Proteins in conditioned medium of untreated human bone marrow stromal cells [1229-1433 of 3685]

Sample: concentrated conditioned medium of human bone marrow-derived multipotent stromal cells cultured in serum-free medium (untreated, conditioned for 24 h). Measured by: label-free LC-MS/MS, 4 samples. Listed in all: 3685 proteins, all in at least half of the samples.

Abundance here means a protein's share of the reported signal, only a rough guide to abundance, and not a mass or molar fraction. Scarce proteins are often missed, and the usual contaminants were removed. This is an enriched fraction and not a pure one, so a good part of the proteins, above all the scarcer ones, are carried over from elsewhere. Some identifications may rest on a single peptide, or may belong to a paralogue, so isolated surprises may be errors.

{"rank": 1229, "gene": "CMBL", "name": "Carboxymethylenebutenolidase homolog", "share (ppm)": 82, "seen_in": "4/4"}
{"rank": 1230, "gene": "AMPD2", "name": "AMP deaminase 2", "share (ppm)": 82, "seen_in": "4/4"}
{"rank": 1231, "gene": "RPL23A", "name": "Large ribosomal subunit protein uL23", "share (ppm)": 81, "seen_in": "4/4"}
{"rank": 1232, "gene": "PAFAH1B3", "name": "Platelet-activating factor acetylhydrolase IB subunit alpha1", "share (ppm)": 81, "seen_in": "4/4"}
{"rank": 1233, "gene": "MAGOHB/MAGOH", "name": "Protein mago nashi homolog 2", "share (ppm)": 81, "seen_in": "4/4"}
{"rank": 1234, "gene": "NEDD4L", "name": "E3 ubiquitin-protein ligase NEDD4-like", "share (ppm)": 81, "seen_in": "4/4"}
{"rank": 1235, "gene": "CKB", "name": "Creatine kinase B-type", "share (ppm)": 81, "seen_in": "4/4"}
{"rank": 1236, "gene": "DAP", "name": "Death-associated protein 1", "share (ppm)": 81, "seen_in": "4/4"}
{"rank": 1237, "gene": "FHL1", "name": "Four and a half LIM domains protein 1", "share (ppm)": 80, "seen_in": "4/4"}
{"rank": 1238, "gene": "EIF3D", "name": "Eukaryotic translation initiation factor 3 subunit D", "share (ppm)": 80, "seen_in": "4/4"}
{"rank": 1239, "gene": "USO1", "name": "General vesicular transport factor p115", "share (ppm)": 80, "seen_in": "4/4"}
{"rank": 1240, "gene": "ADD3", "name": "Gamma-adducin", "share (ppm)": 80, "seen_in": "4/4"}
{"rank": 1241, "gene": "TAGLN3", "name": "Transgelin-3", "share (ppm)": 80, "seen_in": "4/4"}
{"rank": 1242, "gene": "CTBS", "name": "Di-N-acetylchitobiase", "share (ppm)": 80, "seen_in": "4/4"}
{"rank": 1243, "gene": "SELENOM", "name": "Selenoprotein M", "share (ppm)": 80, "seen_in": "4/4"}
{"rank": 1244, "gene": "CDCP1", "name": "CUB domain-containing protein 1", "share (ppm)": 80, "seen_in": "4/4"}
{"rank": 1245, "gene": "PTPN11", "name": "Tyrosine-protein phosphatase non-receptor type 11", "share (ppm)": 80, "seen_in": "4/4"}
{"rank": 1246, "gene": "PDLIM7", "name": "PDZ and LIM domain protein 7", "share (ppm)": 80, "seen_in": "4/4"}
{"rank": 1247, "gene": "RPL28", "name": "Large ribosomal subunit protein eL28", "share (ppm)": 80, "seen_in": "4/4"}
{"rank": 1248, "gene": "NIF3L1", "name": "NIF3-like protein 1", "share (ppm)": 80, "seen_in": "4/4"}
{"rank": 1249, "gene": "JPT2", "name": "Jupiter microtubule associated homolog 2", "share (ppm)": 80, "seen_in": "4/4"}
{"rank": 1250, "gene": "EIF1/EIF1B", "name": "Eukaryotic translation initiation factor 1", "share (ppm)": 80, "seen_in": "4/4"}
{"rank": 1251, "gene": "CSDE1", "name": "Cold shock domain-containing protein E1", "share (ppm)": 80, "seen_in": "4/4"}
{"rank": 1252, "gene": "ZNF207", "name": "BUB3-interacting and GLEBS motif-containing protein ZNF207", "share (ppm)": 80, "seen_in": "4/4"}
{"rank": 1253, "gene": "H2BC21/H2BC19P/H2BC11/…", "name": "Histone H2B type 2-E", "share (ppm)": 80, "seen_in": "4/4"}
{"rank": 1254, "gene": "RPS17", "name": "Small ribosomal subunit protein eS17", "share (ppm)": 80, "seen_in": "4/4"}
{"rank": 1255, "gene": "ACTL6A", "name": "Actin-like protein 6A", "share (ppm)": 80, "seen_in": "4/4"}
{"rank": 1256, "gene": "LOXL4", "name": "Lysyl oxidase homolog 4", "share (ppm)": 80, "seen_in": "4/4"}
{"rank": 1257, "gene": "C1RL", "name": "Complement C1r subcomponent-like protein", "share (ppm)": 80, "seen_in": "4/4"}
{"rank": 1258, "gene": "PALM2AKAP2", "name": "PALM2-AKAP2 fusion protein", "share (ppm)": 79, "seen_in": "4/4"}
{"rank": 1259, "gene": "SLC16A3", "name": "Monocarboxylate transporter 4", "share (ppm)": 79, "seen_in": "4/4"}
{"rank": 1260, "gene": "PSPH", "name": "Phosphoserine phosphatase", "share (ppm)": 79, "seen_in": "4/4"}
{"rank": 1261, "gene": "TMOD3", "name": "Tropomodulin-3", "share (ppm)": 79, "seen_in": "4/4"}
{"rank": 1262, "gene": "ATP2B4/ATP2B1", "name": "Plasma membrane calcium-transporting ATPase 4", "share (ppm)": 79, "seen_in": "4/4"}
{"rank": 1263, "gene": "LPP", "name": "Lipoma-preferred partner", "share (ppm)": 79, "seen_in": "4/4"}
{"rank": 1264, "gene": "PIAS4", "name": "E3 SUMO-protein ligase PIAS4", "share (ppm)": 79, "seen_in": "4/4"}
{"rank": 1265, "gene": "HNRNPH1", "name": "Heterogeneous nuclear ribonucleoprotein H", "share (ppm)": 79, "seen_in": "4/4"}
{"rank": 1266, "gene": "UBLCP1", "name": "Ubiquitin-like domain-containing CTD phosphatase 1", "share (ppm)": 79, "seen_in": "4/4"}
{"rank": 1267, "gene": "SCP2", "name": "Sterol carrier protein 2", "share (ppm)": 79, "seen_in": "4/4"}
{"rank": 1268, "gene": "STXBP1", "name": "Syntaxin-binding protein 1", "share (ppm)": 79, "seen_in": "4/4"}
{"rank": 1269, "gene": "THOP1", "name": "Thimet oligopeptidase", "share (ppm)": 79, "seen_in": "4/4"}
{"rank": 1270, "gene": "CASKIN2", "name": "Caskin-2", "share (ppm)": 79, "seen_in": "4/4"}
{"rank": 1271, "gene": "RBX1", "name": "E3 ubiquitin-protein ligase RBX1", "share (ppm)": 78, "seen_in": "4/4"}
{"rank": 1272, "gene": "SMS", "name": "Spermine synthase", "share (ppm)": 78, "seen_in": "4/4"}
{"rank": 1273, "gene": "MAPK14", "name": "Mitogen-activated protein kinase 14", "share (ppm)": 78, "seen_in": "4/4"}
{"rank": 1274, "gene": "DNAJC10", "name": "DnaJ homolog subfamily C member 10", "share (ppm)": 78, "seen_in": "4/4"}
{"rank": 1275, "gene": "PSMD5", "name": "26S proteasome non-ATPase regulatory subunit 5", "share (ppm)": 78, "seen_in": "4/4"}
{"rank": 1276, "gene": "TBCB", "name": "Tubulin-folding cofactor B", "share (ppm)": 78, "seen_in": "4/4"}
{"rank": 1277, "gene": "VNN1", "name": "Pantetheinase", "share (ppm)": 78, "seen_in": "4/4"}
{"rank": 1278, "gene": "QSOX2", "name": "Sulfhydryl oxidase 2", "share (ppm)": 77, "seen_in": "4/4"}
{"rank": 1279, "gene": "FAM114A1", "name": "Protein NOXP20", "share (ppm)": 77, "seen_in": "4/4"}
{"rank": 1280, "gene": "PITPNB", "name": "Phosphatidylinositol transfer protein beta isoform", "share (ppm)": 77, "seen_in": "4/4"}
{"rank": 1281, "gene": "ARF6", "name": "ADP-ribosylation factor 6", "share (ppm)": 77, "seen_in": "4/4"}
{"rank": 1282, "gene": "ANGPTL6/ANGPTL2", "name": "Angiopoietin-related protein 6", "share (ppm)": 77, "seen_in": "4/4"}
{"rank": 1283, "gene": "GNB1", "name": "Guanine nucleotide-binding protein G(I)/G(S)/G(T) subunit beta-1", "share (ppm)": 77, "seen_in": "4/4"}
{"rank": 1284, "gene": "NOTCH3", "name": "Neurogenic locus notch homolog protein 3", "share (ppm)": 77, "seen_in": "4/4"}
{"rank": 1285, "gene": "QARS1", "name": "Glutamine--tRNA ligase", "share (ppm)": 77, "seen_in": "4/4"}
{"rank": 1286, "gene": "VTA1", "name": "Vacuolar protein sorting-associated protein VTA1 homolog", "share (ppm)": 76, "seen_in": "4/4"}
{"rank": 1287, "gene": "PTMA", "name": "Prothymosin alpha", "share (ppm)": 76, "seen_in": "4/4"}
{"rank": 1288, "gene": "MINK1/MAP4K4/TNIK", "name": "Misshapen-like kinase 1", "share (ppm)": 76, "seen_in": "4/4"}
{"rank": 1289, "gene": "NRP2", "name": "Neuropilin-2", "share (ppm)": 76, "seen_in": "4/4"}
{"rank": 1290, "gene": "ADPRS", "name": "ADP-ribosylhydrolase ARH3", "share (ppm)": 76, "seen_in": "4/4"}
{"rank": 1291, "gene": "SMOC1", "name": "SPARC-related modular calcium-binding protein 1", "share (ppm)": 76, "seen_in": "4/4"}
{"rank": 1292, "gene": "RBBP4", "name": "Histone-binding protein RBBP4", "share (ppm)": 76, "seen_in": "4/4"}
{"rank": 1293, "gene": "KRAS/NRAS", "name": "GTPase KRas", "share (ppm)": 75, "seen_in": "4/4"}
{"rank": 1294, "gene": "CSPG4", "name": "Chondroitin sulfate proteoglycan 4", "share (ppm)": 75, "seen_in": "4/4"}
{"rank": 1295, "gene": "PPARD", "name": "Peroxisome proliferator-activated receptor delta", "share (ppm)": 75, "seen_in": "4/4"}
{"rank": 1296, "gene": "PTGFRN", "name": "Prostaglandin F2 receptor negative regulator", "share (ppm)": 75, "seen_in": "4/4"}
{"rank": 1297, "gene": "UBR4", "name": "E3 ubiquitin-protein ligase UBR4", "share (ppm)": 75, "seen_in": "4/4"}
{"rank": 1298, "gene": "ARL6IP5", "name": "PRA1 family protein 3", "share (ppm)": 75, "seen_in": "4/4"}
{"rank": 1299, "gene": "GALNS", "name": "N-acetylgalactosamine-6-sulfatase", "share (ppm)": 75, "seen_in": "4/4"}
{"rank": 1300, "gene": "PPIL3", "name": "Peptidyl-prolyl cis-trans isomerase-like 3", "share (ppm)": 75, "seen_in": "4/4"}
{"rank": 1301, "gene": "XPO1", "name": "Exportin-1", "share (ppm)": 75, "seen_in": "4/4"}
{"rank": 1302, "gene": "VARS1", "name": "Valine--tRNA ligase", "share (ppm)": 74, "seen_in": "4/4"}
{"rank": 1303, "gene": "PSMD4", "name": "26S proteasome non-ATPase regulatory subunit 4", "share (ppm)": 74, "seen_in": "4/4"}
{"rank": 1304, "gene": "CRIP2", "name": "Cysteine-rich protein 2", "share (ppm)": 74, "seen_in": "4/4"}
{"rank": 1305, "gene": "DCK", "name": "Deoxycytidine kinase", "share (ppm)": 74, "seen_in": "4/4"}
{"rank": 1306, "gene": "B3GNT2", "name": "N-acetyllactosaminide beta-1,3-N-acetylglucosaminyltransferase 2", "share (ppm)": 74, "seen_in": "4/4"}
{"rank": 1307, "gene": "USP7", "name": "Ubiquitin carboxyl-terminal hydrolase 7", "share (ppm)": 74, "seen_in": "4/4"}
{"rank": 1308, "gene": "PDCD6", "name": "Programmed cell death protein 6", "share (ppm)": 73, "seen_in": "4/4"}
{"rank": 1309, "gene": "CHST11", "name": "Carbohydrate sulfotransferase 11", "share (ppm)": 73, "seen_in": "4/4"}
{"rank": 1310, "gene": "PIN4", "name": "Peptidyl-prolyl cis-trans isomerase NIMA-interacting 4", "share (ppm)": 73, "seen_in": "4/4"}
{"rank": 1311, "gene": "TRA2B", "name": "Transformer-2 protein homolog beta", "share (ppm)": 73, "seen_in": "4/4"}
{"rank": 1312, "gene": "AK3", "name": "GTP:AMP phosphotransferase AK3, mitochondrial", "share (ppm)": 73, "seen_in": "4/4"}
{"rank": 1313, "gene": "SKIC8", "name": "Superkiller complex protein 8", "share (ppm)": 73, "seen_in": "4/4"}
{"rank": 1314, "gene": "SYPL1", "name": "Synaptophysin-like protein 1", "share (ppm)": 73, "seen_in": "3/4"}
{"rank": 1315, "gene": "SH3KBP1", "name": "SH3 domain-containing kinase-binding protein 1", "share (ppm)": 73, "seen_in": "4/4"}
{"rank": 1316, "gene": "PSAT1", "name": "Phosphoserine aminotransferase", "share (ppm)": 73, "seen_in": "4/4"}
{"rank": 1317, "gene": "ELAVL1", "name": "ELAV-like protein 1", "share (ppm)": 73, "seen_in": "4/4"}
{"rank": 1318, "gene": "MEAK7", "name": "MTOR-associated protein MEAK7", "share (ppm)": 72, "seen_in": "4/4"}
{"rank": 1319, "gene": "EEA1", "name": "Early endosome antigen 1", "share (ppm)": 72, "seen_in": "4/4"}
{"rank": 1320, "gene": "GNAS", "name": "Guanine nucleotide-binding protein G(s) subunit alpha isoforms XLas", "share (ppm)": 72, "seen_in": "4/4"}
{"rank": 1321, "gene": "RP2", "name": "Protein XRP2", "share (ppm)": 72, "seen_in": "4/4"}
{"rank": 1322, "gene": "CS", "name": "Citrate synthase, mitochondrial", "share (ppm)": 72, "seen_in": "4/4"}
{"rank": 1323, "gene": "STUB1", "name": "E3 ubiquitin-protein ligase CHIP", "share (ppm)": 72, "seen_in": "4/4"}
{"rank": 1324, "gene": "CPOX", "name": "Oxygen-dependent coproporphyrinogen-III oxidase, mitochondrial", "share (ppm)": 72, "seen_in": "4/4"}
{"rank": 1325, "gene": "PAK2", "name": "Serine/threonine-protein kinase PAK 2", "share (ppm)": 72, "seen_in": "4/4"}
{"rank": 1326, "gene": "PPIE", "name": "Peptidyl-prolyl cis-trans isomerase E", "share (ppm)": 72, "seen_in": "4/4"}
{"rank": 1327, "gene": "CHMP4B", "name": "Charged multivesicular body protein 4b", "share (ppm)": 72, "seen_in": "4/4"}
{"rank": 1328, "gene": "LSM1", "name": "U6 snRNA-associated Sm-like protein LSm1", "share (ppm)": 72, "seen_in": "4/4"}
{"rank": 1329, "gene": "SOD2", "name": "Superoxide dismutase [Mn], mitochondrial", "share (ppm)": 72, "seen_in": "4/4"}
{"rank": 1330, "gene": "SARS1", "name": "Serine--tRNA ligase, cytoplasmic", "share (ppm)": 72, "seen_in": "4/4"}
{"rank": 1331, "gene": "CRYZ", "name": "Quinone oxidoreductase", "share (ppm)": 72, "seen_in": "4/4"}
{"rank": 1332, "gene": "FNDC1", "name": "Fibronectin type III domain-containing protein 1", "share (ppm)": 72, "seen_in": "4/4"}
{"rank": 1333, "gene": "ISOC1", "name": "Isochorismatase domain-containing protein 1", "share (ppm)": 71, "seen_in": "4/4"}
{"rank": 1334, "gene": "CARHSP1", "name": "Calcium-regulated heat-stable protein 1", "share (ppm)": 71, "seen_in": "4/4"}
{"rank": 1335, "gene": "AIFM1", "name": "Apoptosis-inducing factor 1, mitochondrial", "share (ppm)": 71, "seen_in": "4/4"}
{"rank": 1336, "gene": "CKAP4", "name": "Cytoskeleton-associated protein 4", "share (ppm)": 71, "seen_in": "4/4"}
{"rank": 1337, "gene": "TMEM106B", "name": "Transmembrane protein 106B", "share (ppm)": 71, "seen_in": "4/4"}
{"rank": 1338, "gene": "ANXA10", "name": "Annexin A10", "share (ppm)": 71, "seen_in": "4/4"}
{"rank": 1339, "gene": "DERA", "name": "Deoxyribose-phosphate aldolase", "share (ppm)": 71, "seen_in": "4/4"}
{"rank": 1340, "gene": "SUGT1", "name": "Protein SGT1 homolog", "share (ppm)": 70, "seen_in": "4/4"}
{"rank": 1341, "gene": "EIF2A", "name": "Eukaryotic translation initiation factor 2A", "share (ppm)": 70, "seen_in": "4/4"}
{"rank": 1342, "gene": "WASF2", "name": "Actin-binding protein WASF2", "share (ppm)": 70, "seen_in": "4/4"}
{"rank": 1343, "gene": "ACAT2", "name": "Acetyl-CoA acetyltransferase, cytosolic", "share (ppm)": 70, "seen_in": "4/4"}
{"rank": 1344, "gene": "PAIP1", "name": "Polyadenylate-binding protein-interacting protein 1", "share (ppm)": 70, "seen_in": "4/4"}
{"rank": 1345, "gene": "ANKRD30A", "name": "Ankyrin repeat domain-containing protein 30A", "share (ppm)": 70, "seen_in": "3/4"}
{"rank": 1346, "gene": "PCNP", "name": "PEST proteolytic signal-containing nuclear protein", "share (ppm)": 70, "seen_in": "4/4"}
{"rank": 1347, "gene": "CLEC3B", "name": "Tetranectin", "share (ppm)": 70, "seen_in": "4/4"}
{"rank": 1348, "gene": "HSD17B4", "name": "Peroxisomal multifunctional enzyme type 2", "share (ppm)": 70, "seen_in": "4/4"}
{"rank": 1349, "gene": "CYFIP1", "name": "Cytoplasmic FMR1-interacting protein 1", "share (ppm)": 70, "seen_in": "4/4"}
{"rank": 1350, "gene": "BZW1", "name": "eIF5-mimic protein 2", "share (ppm)": 70, "seen_in": "4/4"}
{"rank": 1351, "gene": "SRSF3", "name": "Serine/arginine-rich splicing factor 3", "share (ppm)": 70, "seen_in": "4/4"}
{"rank": 1352, "gene": "MAN2B2", "name": "Epididymis-specific alpha-mannosidase", "share (ppm)": 70, "seen_in": "4/4"}
{"rank": 1353, "gene": "GGCT", "name": "Gamma-glutamylcyclotransferase", "share (ppm)": 70, "seen_in": "4/4"}
{"rank": 1354, "gene": "RALB/RALA", "name": "Ras-related protein Ral-B", "share (ppm)": 69, "seen_in": "4/4"}
{"rank": 1355, "gene": "SCARB2", "name": "Lysosome membrane protein 2", "share (ppm)": 69, "seen_in": "4/4"}
{"rank": 1356, "gene": "NCKAP1", "name": "Nck-associated protein 1", "share (ppm)": 69, "seen_in": "4/4"}
{"rank": 1357, "gene": "COPS7A", "name": "COP9 signalosome complex subunit 7a", "share (ppm)": 69, "seen_in": "4/4"}
{"rank": 1358, "gene": "RAB23", "name": "Ras-related protein Rab-23", "share (ppm)": 69, "seen_in": "4/4"}
{"rank": 1359, "gene": "HDLBP", "name": "Vigilin", "share (ppm)": 69, "seen_in": "4/4"}
{"rank": 1360, "gene": "ACO2", "name": "Aconitate hydratase, mitochondrial", "share (ppm)": 69, "seen_in": "4/4"}
{"rank": 1361, "gene": "FAT1", "name": "Protocadherin Fat 1", "share (ppm)": 69, "seen_in": "4/4"}
{"rank": 1362, "gene": "EIF4A3", "name": "Eukaryotic initiation factor 4A-III", "share (ppm)": 69, "seen_in": "4/4"}
{"rank": 1363, "gene": "BCAT1", "name": "Branched-chain-amino-acid aminotransferase, cytosolic", "share (ppm)": 69, "seen_in": "4/4"}
{"rank": 1364, "gene": "SAFB", "name": "Scaffold attachment factor B1", "share (ppm)": 68, "seen_in": "4/4"}
{"rank": 1365, "gene": "ATRN", "name": "Attractin", "share (ppm)": 68, "seen_in": "4/4"}
{"rank": 1366, "gene": "SEC13", "name": "Protein SEC13 homolog", "share (ppm)": 68, "seen_in": "4/4"}
{"rank": 1367, "gene": "TAX1BP3", "name": "Tax1-binding protein 3", "share (ppm)": 68, "seen_in": "4/4"}
{"rank": 1368, "gene": "ATL3", "name": "Atlastin-3", "share (ppm)": 68, "seen_in": "4/4"}
{"rank": 1369, "gene": "SULF1", "name": "Extracellular sulfatase Sulf-1", "share (ppm)": 68, "seen_in": "4/4"}
{"rank": 1370, "gene": "UBA2", "name": "SUMO-activating enzyme subunit 2", "share (ppm)": 68, "seen_in": "4/4"}
{"rank": 1371, "gene": "ITGB5", "name": "Integrin beta-5", "share (ppm)": 68, "seen_in": "4/4"}
{"rank": 1372, "gene": "EIF2B5", "name": "Translation initiation factor eIF2B subunit epsilon", "share (ppm)": 68, "seen_in": "4/4"}
{"rank": 1373, "gene": "RAC2", "name": "Ras-related C3 botulinum toxin substrate 2", "share (ppm)": 68, "seen_in": "4/4"}
{"rank": 1374, "gene": "DCTN3", "name": "Dynactin subunit 3", "share (ppm)": 68, "seen_in": "4/4"}
{"rank": 1375, "gene": "ATP6V1F", "name": "V-type proton ATPase subunit F", "share (ppm)": 67, "seen_in": "4/4"}
{"rank": 1376, "gene": "NME2P1", "name": "Putative nucleoside diphosphate kinase", "share (ppm)": 67, "seen_in": "4/4"}
{"rank": 1377, "gene": "U2AF2", "name": "Splicing factor U2AF 65 kDa subunit", "share (ppm)": 67, "seen_in": "4/4"}
{"rank": 1378, "gene": "AKR1C1/AKR1C2", "name": "Aldo-keto reductase family 1 member C1", "share (ppm)": 67, "seen_in": "4/4"}
{"rank": 1379, "gene": "CIAO1", "name": "Probable cytosolic iron-sulfur protein assembly protein CIAO1", "share (ppm)": 67, "seen_in": "4/4"}
{"rank": 1380, "gene": "PPP4C", "name": "Serine/threonine-protein phosphatase 4 catalytic subunit", "share (ppm)": 67, "seen_in": "4/4"}
{"rank": 1381, "gene": "NIT1", "name": "Deaminated glutathione amidase", "share (ppm)": 67, "seen_in": "4/4"}
{"rank": 1382, "gene": "NEU1", "name": "Sialidase-1", "share (ppm)": 67, "seen_in": "4/4"}
{"rank": 1383, "gene": "ITGA11", "name": "Integrin alpha-11", "share (ppm)": 67, "seen_in": "4/4"}
{"rank": 1384, "gene": "CNTN1", "name": "Contactin-1", "share (ppm)": 67, "seen_in": "4/4"}
{"rank": 1385, "gene": "PPP5C", "name": "Serine/threonine-protein phosphatase 5", "share (ppm)": 67, "seen_in": "4/4"}
{"rank": 1386, "gene": "CD47", "name": "Leukocyte surface antigen CD47", "share (ppm)": 66, "seen_in": "4/4"}
{"rank": 1387, "gene": "NT5C2", "name": "Cytosolic purine 5'-nucleotidase", "share (ppm)": 66, "seen_in": "4/4"}
{"rank": 1388, "gene": "GNPNAT1", "name": "Glucosamine 6-phosphate N-acetyltransferase", "share (ppm)": 66, "seen_in": "4/4"}
{"rank": 1389, "gene": "GET3", "name": "ATPase GET3", "share (ppm)": 66, "seen_in": "4/4"}
{"rank": 1390, "gene": "RAI14", "name": "Ankycorbin", "share (ppm)": 66, "seen_in": "4/4"}
{"rank": 1391, "gene": "METRNL", "name": "Meteorin-like protein", "share (ppm)": 66, "seen_in": "4/4"}
{"rank": 1392, "gene": "COL18A1", "name": "Collagen alpha-1(XVIII) chain", "share (ppm)": 66, "seen_in": "4/4"}
{"rank": 1393, "gene": "CRIP1", "name": "Cysteine-rich protein 1", "share (ppm)": 66, "seen_in": "4/4"}
{"rank": 1394, "gene": "PLSCR3", "name": "Phospholipid scramblase 3", "share (ppm)": 66, "seen_in": "4/4"}
{"rank": 1395, "gene": "ANXA7", "name": "Annexin A7", "share (ppm)": 66, "seen_in": "4/4"}
{"rank": 1396, "gene": "NECAP2", "name": "Adaptin ear-binding coat-associated protein 2", "share (ppm)": 66, "seen_in": "4/4"}
{"rank": 1397, "gene": "DYNC1LI2", "name": "Cytoplasmic dynein 1 light intermediate chain 2", "share (ppm)": 66, "seen_in": "4/4"}
{"rank": 1398, "gene": "EPDR1", "name": "Mammalian ependymin-related protein 1", "share (ppm)": 66, "seen_in": "4/4"}
{"rank": 1399, "gene": "CLMP", "name": "CXADR-like membrane protein", "share (ppm)": 66, "seen_in": "4/4"}
{"rank": 1400, "gene": "GBP1/GBP2", "name": "Guanylate-binding protein 1", "share (ppm)": 65, "seen_in": "4/4"}
{"rank": 1401, "gene": "LAMA3", "name": "Laminin subunit alpha-3", "share (ppm)": 65, "seen_in": "4/4"}
{"rank": 1402, "gene": "SEC24A", "name": "Protein transport protein Sec24A", "share (ppm)": 65, "seen_in": "4/4"}
{"rank": 1403, "gene": "SCPEP1", "name": "Retinoid-inducible serine carboxypeptidase", "share (ppm)": 65, "seen_in": "4/4"}
{"rank": 1404, "gene": "SRSF9", "name": "Serine/arginine-rich splicing factor 9", "share (ppm)": 65, "seen_in": "4/4"}
{"rank": 1405, "gene": "SUPT16H", "name": "FACT complex subunit SPT16", "share (ppm)": 65, "seen_in": "4/4"}
{"rank": 1406, "gene": "CSE1L", "name": "Exportin-2", "share (ppm)": 65, "seen_in": "4/4"}
{"rank": 1407, "gene": "PPP1CA", "name": "Serine/threonine-protein phosphatase PP1-alpha catalytic subunit", "share (ppm)": 65, "seen_in": "4/4"}
{"rank": 1408, "gene": "SPTA1", "name": "Spectrin alpha chain, erythrocytic 1", "share (ppm)": 65, "seen_in": "3/4"}
{"rank": 1409, "gene": "TIGAR", "name": "Fructose-2,6-bisphosphatase TIGAR", "share (ppm)": 65, "seen_in": "4/4"}
{"rank": 1410, "gene": "NUSAP1", "name": "Nucleolar and spindle-associated protein 1", "share (ppm)": 64, "seen_in": "4/4"}
{"rank": 1411, "gene": "PLXDC2", "name": "Plexin domain-containing protein 2", "share (ppm)": 64, "seen_in": "4/4"}
{"rank": 1412, "gene": "SCRN3", "name": "Secernin-3", "share (ppm)": 64, "seen_in": "4/4"}
{"rank": 1413, "gene": "SRI", "name": "Sorcin", "share (ppm)": 64, "seen_in": "4/4"}
{"rank": 1414, "gene": "RTCA", "name": "RNA 3'-terminal phosphate cyclase", "share (ppm)": 64, "seen_in": "4/4"}
{"rank": 1415, "gene": "EIF3M", "name": "Eukaryotic translation initiation factor 3 subunit M", "share (ppm)": 64, "seen_in": "4/4"}
{"rank": 1416, "gene": "DTYMK", "name": "Thymidylate kinase", "share (ppm)": 64, "seen_in": "4/4"}
{"rank": 1417, "gene": "PDCD10", "name": "Programmed cell death protein 10", "share (ppm)": 64, "seen_in": "4/4"}
{"rank": 1418, "gene": "NASP", "name": "Nuclear autoantigenic sperm protein", "share (ppm)": 64, "seen_in": "4/4"}
{"rank": 1419, "gene": "PSG5", "name": "Pregnancy-specific beta-1-glycoprotein 5", "share (ppm)": 64, "seen_in": "4/4"}
{"rank": 1420, "gene": "LCMT1", "name": "Leucine carboxyl methyltransferase 1", "share (ppm)": 64, "seen_in": "4/4"}
{"rank": 1421, "gene": "PPP6R3", "name": "Serine/threonine-protein phosphatase 6 regulatory subunit 3", "share (ppm)": 63, "seen_in": "4/4"}
{"rank": 1422, "gene": "PDIA5", "name": "Protein disulfide-isomerase A5", "share (ppm)": 63, "seen_in": "4/4"}
{"rank": 1423, "gene": "HNRNPF", "name": "Heterogeneous nuclear ribonucleoprotein F", "share (ppm)": 63, "seen_in": "4/4"}
{"rank": 1424, "gene": "PSMB9", "name": "Proteasome subunit beta type-9", "share (ppm)": 63, "seen_in": "4/4"}
{"rank": 1425, "gene": "NAPA", "name": "Alpha-soluble NSF attachment protein", "share (ppm)": 63, "seen_in": "4/4"}
{"rank": 1426, "gene": "NDUFV2", "name": "NADH dehydrogenase [ubiquinone] flavoprotein 2, mitochondrial", "share (ppm)": 63, "seen_in": "4/4"}
{"rank": 1427, "gene": "EFTUD2", "name": "116 kDa U5 small nuclear ribonucleoprotein component", "share (ppm)": 63, "seen_in": "4/4"}
{"rank": 1428, "gene": "TIPRL", "name": "TIP41-like protein", "share (ppm)": 63, "seen_in": "4/4"}
{"rank": 1429, "gene": "CPNE3", "name": "Copine-3", "share (ppm)": 63, "seen_in": "4/4"}
{"rank": 1430, "gene": "ABI1/ABI2", "name": "Abl interactor 1", "share (ppm)": 63, "seen_in": "4/4"}
{"rank": 1431, "gene": "COL16A1", "name": "Collagen alpha-1(XVI) chain", "share (ppm)": 63, "seen_in": "4/4"}
{"rank": 1432, "gene": "MACF1", "name": "Microtubule-actin cross-linking factor 1, isoforms 1/2/3/4/5", "share (ppm)": 63, "seen_in": "4/4"}
{"rank": 1433, "gene": "SARNP", "name": "SAP domain-containing ribonucleoprotein", "share (ppm)": 63, "seen_in": "4/4"}